# Calcitonin gene-related peptide 2 (Calcb), Mus musculus

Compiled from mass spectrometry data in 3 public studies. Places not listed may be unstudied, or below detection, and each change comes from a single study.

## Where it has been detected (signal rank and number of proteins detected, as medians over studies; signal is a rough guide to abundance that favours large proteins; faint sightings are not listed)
cerebrospinal fluid: rank 810 of 2200 (1 study)

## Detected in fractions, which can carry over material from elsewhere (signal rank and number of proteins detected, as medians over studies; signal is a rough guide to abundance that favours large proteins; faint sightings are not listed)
prostate organoids, culture medium: rank 15 of 310 (1 study)
keratinocytes, culture medium: rank 87 of 330 (1 study)